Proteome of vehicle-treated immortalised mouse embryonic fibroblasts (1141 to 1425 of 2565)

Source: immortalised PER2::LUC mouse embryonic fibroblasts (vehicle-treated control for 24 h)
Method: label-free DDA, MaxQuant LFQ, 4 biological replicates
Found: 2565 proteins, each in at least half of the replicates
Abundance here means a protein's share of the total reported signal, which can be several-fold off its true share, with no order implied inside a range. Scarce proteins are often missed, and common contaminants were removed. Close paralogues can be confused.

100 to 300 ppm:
Aga, N(4)-(beta-N-acetylglucosaminyl)-L-asparaginase
Ap2s1, AP-2 complex subunit sigma
Arhgef2, Rho guanine nucleotide exchange factor 2
Atp5f1e, ATP synthase F(1) complex subunit epsilon, mitochondrial
Atp6v1e1, V-type proton ATPase subunit E 1
Carm1, Histone-arginine methyltransferase CARM1
Cask, Peripheral plasma membrane protein CASK
Cdc42ep1, Cdc42 effector protein 1
Chd4, Chromodomain-helicase-DNA-binding protein 4
Chtop, Chromatin target of PRMT1 protein
Ciapin1, Anamorsin
Crk, Adapter molecule crk
Cspg4, Chondroitin sulfate proteoglycan 4
Cstf2, Cleavage stimulation factor subunit 2
Ctnnb1, Catenin beta-1
Ctnnd1, Catenin delta-1
Ctsa, Lysosomal protective protein
Cwc15, Spliceosome-associated protein CWC15 homolog
Ddx19a, ATP-dependent RNA helicase DDX19A
Dek, Protein DEK
Dhx16, RNA helicase
Eif4a2, Eukaryotic initiation factor 4A-II
Eif4g2, Eukaryotic translation initiation factor 4 gamma 2
Exosc4, Exosome complex component RRP41
Farsb, Phenylalanine--tRNA ligase beta subunit
Fh, Fumarate hydratase, mitochondrial
Fip1l1, Pre-mRNA 3'-end-processing factor FIP1
Fmr1, Fragile X messenger ribonucleoprotein 1
Fth1, Ferritin heavy chain
Glg1, Golgi apparatus protein 1
Glrx5, Glutaredoxin-related protein 5, mitochondrial
Gmds, GDP-mannose 4,6 dehydratase
Gnaq, Guanine nucleotide-binding protein G(q) subunit alpha
Gpt2, Alanine aminotransferase 2
Gtpbp1, GTP-binding protein 1
Hadha, Trifunctional enzyme subunit alpha, mitochondrial
Hsph1, Heat shock protein 105 kDa
Idh1, Isocitrate dehydrogenase [NADP] cytoplasmic
Idh3b, Isocitrate dehydrogenase
Igf2bp2, Insulin-like growth factor 2 mRNA-binding protein 2
Itgav, Integrin alpha-V
Kif5b, Kinesin-1 heavy chain
Lims1, LIM and senescent cell antigen-like-containing domain protein 1
Lnpep, Leucyl-cystinyl aminopeptidase
Loxl1, Lysyl oxidase homolog 1
Lrpprc, Leucine-rich PPR motif-containing protein, mitochondrial
Lxn, Latexin
Maob, Amine oxidase [flavin-containing] B
Mat2a, S-adenosylmethionine synthase isoform type-2
Mesd, LRP chaperone MESD
Mfge8, Lactadherin
Mical1, [F-actin]-monooxygenase MICAL1
Nae1, NEDD8-activating enzyme E1 regulatory subunit
Ncam1, Neural cell adhesion molecule 1
Ncln, BOS complex subunit NCLN
Ndufa10, NADH dehydrogenase [ubiquinone] 1 alpha subcomplex subunit 10, mitochondrial
Ndufa11, NADH dehydrogenase [ubiquinone] 1 alpha subcomplex subunit 11
Ndufa13, NADH dehydrogenase [ubiquinone] 1 alpha subcomplex subunit 13
Ndufa2, NADH dehydrogenase [ubiquinone] 1 alpha subcomplex subunit 2
Ndufaf2, NADH dehydrogenase [ubiquinone] 1 alpha subcomplex assembly factor 2
Ndufc2, NADH dehydrogenase [ubiquinone] 1 subunit C2
Ndufs1, NADH-ubiquinone oxidoreductase 75 kDa subunit, mitochondrial
Ndufs6, NADH dehydrogenase [ubiquinone] iron-sulfur protein 6, mitochondrial
Nectin2, Nectin-2
Nexn, Nexilin
Nomo1, BOS complex subunit NOMO1
Nup93, Nuclear pore complex protein Nup93
Ociad1, OCIA domain-containing protein 1
Pakap, PALM2-AKAP2 fusion protein
Pfdn2, Prefoldin subunit 2
Pgls, 6-phosphogluconolactonase
Phf2, Lysine-specific demethylase PHF2
Plbd2, Putative phospholipase B-like 2
Por, NADPH--cytochrome P450 reductase
Ppa2, Inorganic pyrophosphatase 2, mitochondrial
Ppil1, Peptidyl-prolyl cis-trans isomerase-like 1
Ppm1g, Protein phosphatase 1G
Ppp1cc, Serine/threonine-protein phosphatase PP1-gamma catalytic subunit
Prpf3, U4/U6 small nuclear ribonucleoprotein Prp3
Prss23, Serine protease 23
Psmd12, 26S proteasome non-ATPase regulatory subunit 12
Psmd8, 26S proteasome non-ATPase regulatory subunit 8
Psmd9, 26S proteasome non-ATPase regulatory subunit 9
Pspc1, Paraspeckle component 1
Pum3, Pumilio homolog 3
Pygb, Glycogen phosphorylase, brain form
Pym1, Partner of Y14 and mago
Qars1, Glutamine--tRNA ligase
Rab21, Ras-related protein Rab-21
Rheb, GTP-binding protein Rheb
Rpf2, Ribosome production factor 2 homolog
Rrp9, U3 small nucleolar RNA-interacting protein 2
Sbds, Ribosome maturation protein SBDS
Sephs1, Selenide, water dikinase 1
Sf3a2, Splicing factor 3A subunit 2
Shroom2, Protein Shroom2
Skic2, Superkiller complex protein 2
Slc25a4, ADP/ATP translocase 1
Slc7a1, High affinity cationic amino acid transporter 1
Smarca5, SWI/SNF-related matrix-associated actin-dependent regulator of chromatin subfamily A member 5
Smc3, Structural maintenance of chromosomes protein 3
Smpdl3b, Acid sphingomyelinase-like phosphodiesterase 3b
Snap23, Synaptosomal-associated protein 23
Snx2, Sorting nexin-2
Sqstm1, Sequestosome-1
Ssrp1, FACT complex subunit SSRP1
Stoml2, Stomatin-like protein 2, mitochondrial
Supt5h, Transcription elongation factor SPT5
Supt6h, Transcription elongation factor SPT6
Tmem43, Transmembrane protein 43
Tomm34, Mitochondrial import receptor subunit TOM34
Trappc3, Trafficking protein particle complex subunit 3
Tsn, Translin
U2af2, Splicing factor U2AF 65 kDa subunit
Uap1l1, UDP-N-acetylhexosamine pyrophosphorylase-like protein 1
Ubqln4, Ubiquilin-4
Umps, Uridine 5'-monophosphate synthase
Upf1, Regulator of nonsense transcripts 1
Vbp1, Prefoldin subunit 3
Wars1, Tryptophan--tRNA ligase, cytoplasmic
Wdr3, WD repeat-containing protein 3
Xpo1, Exportin-1
Yap1, Transcriptional coactivator YAP1

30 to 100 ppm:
Ablim1, Actin-binding LIM protein 1
Acadvl, Very long-chain specific acyl-CoA dehydrogenase, mitochondrial
Acp1, Low molecular weight phosphotyrosine protein phosphatase
Acp6, Lysophosphatidic acid phosphatase type 6
Adpgk, ADP-dependent glucokinase
Adss2, Adenylosuccinate synthetase isozyme 2
Aebp1, Adipocyte enhancer-binding protein 1
Aip, AH receptor-interacting protein
Ap1b1, AP-1 complex subunit beta-1
Ap3b1, AP-3 complex subunit beta-1
Ap3d1, AP-3 complex subunit delta-1
Apoo, MICOS complex subunit Mic26
Apool, MICOS complex subunit Mic27
Arfgap1, ADP-ribosylation factor GTPase-activating protein 1
Arhgdib, Rho GDP-dissociation inhibitor 2
Arl2, ADP-ribosylation factor-like protein 2
Atad3a, ATPase family AAA domain-containing protein 3A
Atg3, Ubiquitin-like-conjugating enzyme ATG3
Atp5if1, ATPase inhibitor, mitochondrial
Atp6v0d1, V-type proton ATPase subunit d 1
Atrx, Transcriptional regulator ATRX
Bax, Apoptosis regulator BAX
Bin1, Myc box-dependent-interacting protein 1
Blvrb, Flavin reductase (NADPH)
Bop1, Ribosome biogenesis protein BOP1
Capn1, Calpain-1 catalytic subunit
Cavin3, Caveolae-associated protein 3
Cdc5l, Cell division cycle 5-like protein
Cdh13, Cadherin-13
Cdipt, CDP-diacylglycerol--inositol 3-phosphatidyltransferase
Chordc1, Cysteine and histidine-rich domain-containing protein 1
Clic4, Chloride intracellular channel protein 4
Col18a1, Collagen alpha-1(XVIII) chain
Col6a1, Collagen alpha-1(VI) chain
Cpsf7, Cleavage and polyadenylation specificity factor subunit 7
Creld2, Protein disulfide isomerase Creld2
Csnk2a1, Casein kinase II subunit alpha
Csnk2a2, Casein kinase II subunit alpha'
Csnk2b, Casein kinase II subunit beta
Ctsz, Cathepsin Z
Cyfip1/Cyfip2, Cytoplasmic FMR1-interacting protein 1
Cyrib, CYFIP-related Rac1 interactor B
Dcps, m7GpppX diphosphatase
Dnajc3, DnaJ homolog subfamily C member 3
Dnmt1, DNA (cytosine-5)-methyltransferase 1
Dnph1, 5-hydroxymethyl-dUMP N-hydrolase
Dpp3, Dipeptidyl peptidase 3
Dpy30, Protein dpy-30 homolog
Drg1, Developmentally-regulated GTP-binding protein 1
Emc1, ER membrane protein complex subunit 1
Emc8, ER membrane protein complex subunit 8
Ephb4, Ephrin type-B receptor 4
Eps15l1, Epidermal growth factor receptor substrate 15-like 1
Erlin1, Erlin-1
Erp44, Endoplasmic reticulum resident protein 44
Esyt1, Extended synaptotagmin-1
Etf1, Eukaryotic peptide chain release factor subunit 1
Etfdh, Electron transfer flavoprotein-ubiquinone oxidoreductase, mitochondrial
Exosc10, Exosome complex component 10
Fam114a1, Protein Noxp20
Fam136a, Protein FAM136A
Fbln5, Fibulin-5
Fdps, Farnesyl pyrophosphate synthase
Fkbp2, Peptidyl-prolyl cis-trans isomerase FKBP2
Gapvd1, GTPase-activating protein and VPS9 domain-containing protein 1
Get3, ATPase GET3
Ghitm, Growth hormone-inducible transmembrane protein
Glrx3, Glutaredoxin-3
Glyr1, Cytokine-like nuclear factor N-PAC
Gnl1, Guanine nucleotide-binding protein-like 1
Gpc1, Glypican-1
Gpd2, Glycerol-3-phosphate dehydrogenase, mitochondrial
Gstm2, Glutathione S-transferase Mu 2
Hk2, Hexokinase-2
Hspa1b/Hspa1a, Heat shock 70 kDa protein 1B
Hspa2, Heat shock-related 70 kDa protein 2
Htra2, Serine protease HTRA2, mitochondrial
Itga3, Integrin alpha-3
Itga5, Integrin alpha-5
Krr1, KRR1 small subunit processome component homolog
Lbr, Delta(14)-sterol reductase LBR
Ldhb, L-lactate dehydrogenase B chain
Lnpk, Endoplasmic reticulum junction formation protein lunapark
Man2b1, Lysosomal alpha-mannosidase
Map1b, Microtubule-associated protein 1B
Map2k1, Dual specificity mitogen-activated protein kinase kinase 1
Map2k4, Dual specificity mitogen-activated protein kinase kinase 4
Mcu, Calcium uniporter protein, mitochondrial
Me2, NAD-dependent malic enzyme, mitochondrial
Metap1, Methionine aminopeptidase 1
Mprip, Myosin phosphatase Rho-interacting protein
Mthfd2, Bifunctional methylenetetrahydrofolate dehydrogenase/cyclohydrolase, mitochondrial
Myo1e, Unconventional myosin-Ie
Nans, N-acetylneuraminate-9-phosphate synthase
Napa, Alpha-soluble NSF attachment protein
Nfu1, NFU1 iron-sulfur cluster scaffold homolog, mitochondrial
Nln, Neurolysin, mitochondrial
Nop14, Nucleolar protein 14
Nt5c2, Cytosolic purine 5'-nucleotidase
Nucb2, Nucleobindin-2
Parp1, Poly [ADP-ribose] polymerase 1
Pcyox1, Prenylcysteine oxidase 1
Pdcd11, Protein RRP5 homolog
Pds5b, Sister chromatid cohesion protein PDS5 homolog B
Pfdn6, Prefoldin subunit 6
Pgm2, Phosphopentomutase
Phf5a, PHD finger-like domain-containing protein 5A
Pitrm1, Presequence protease, mitochondrial
Plaa, Phospholipase A-2-activating protein
Plod3, Multifunctional procollagen lysine hydroxylase and glycosyltransferase LH3
Plp2, Proteolipid protein 2
Plxnb2, Plexin-B2
Pmpca, Mitochondrial-processing peptidase subunit alpha
Poldip2, Polymerase delta-interacting protein 2
Ppan, Suppressor of SWI4 1 homolog
Ppp1r14b, Protein phosphatase 1 regulatory subunit 14B
Ppp2r5d, Serine/threonine-protein phosphatase 2A 56 kDa regulatory subunit
Ppp4r2, Serine/threonine-protein phosphatase 4 regulatory subunit 2
Pqbp1, Polyglutamine-binding protein 1
Prkaca, cAMP-dependent protein kinase catalytic subunit alpha
Prkar2a, cAMP-dependent protein kinase type II-alpha regulatory subunit
Prmt5, Protein arginine N-methyltransferase 5
Prpsap1, Phosphoribosyl pyrophosphate synthase-associated protein 1
Prrx1, Paired mesoderm homeobox protein 1
Rab1b, Ras-related protein Rab-1B
Rab35, Ras-related protein Rab-35
Rai14, Ankycorbin
Rbm10, RNA-binding protein 10
Rcc1, Regulator of chromosome condensation
Rhog, Rho-related GTP-binding protein RhoG
Samm50, Sorting and assembly machinery component 50 homolog
Scamp1, Secretory carrier-associated membrane protein 1
Sco2, Protein SCO2 homolog, mitochondrial
Sec11a, Signal peptidase complex catalytic subunit SEC11A
Sfxn1, Sideroflexin-1
Slk, STE20-like serine/threonine-protein kinase
Snrpb2, U2 small nuclear ribonucleoprotein B''
Snw1, SNW domain-containing protein 1
Snx5, Sorting nexin-5
Snx7, Sorting nexin-7
Sorcs2, VPS10 domain-containing receptor SorCS2
Swap70, Switch-associated protein 70
Syap1, Synapse-associated protein 1
Tamm41, Phosphatidate cytidylyltransferase, mitochondrial
Tgfb1i1, Transforming growth factor beta-1-induced transcript 1 protein
Timm44, Mitochondrial import inner membrane translocase subunit TIM44
Timm8b, Mitochondrial import inner membrane translocase subunit Tim8 B
Tiprl, TIP41-like protein
Tjp1, Tight junction protein 1
Tmed4, Transmembrane emp24 domain-containing protein 4
Tmem263, Transmembrane protein 263
Top1, DNA topoisomerase 1
Tra2a, Transformer-2 protein homolog alpha
Tra2b, Transformer-2 protein homolog beta
Trip6, Thyroid receptor-interacting protein 6
Uchl1, Ubiquitin carboxyl-terminal hydrolase isozyme L1
Uchl3, Ubiquitin carboxyl-terminal hydrolase isozyme L3
Uqcrq, Cytochrome b-c1 complex subunit 8
Wdr46, WD repeat-containing protein 46
Wdr77, Methylosome protein WDR77
Znf622, Cytoplasmic 60S subunit biogenesis factor ZNF622
Zranb2, Zinc finger Ran-binding domain-containing protein 2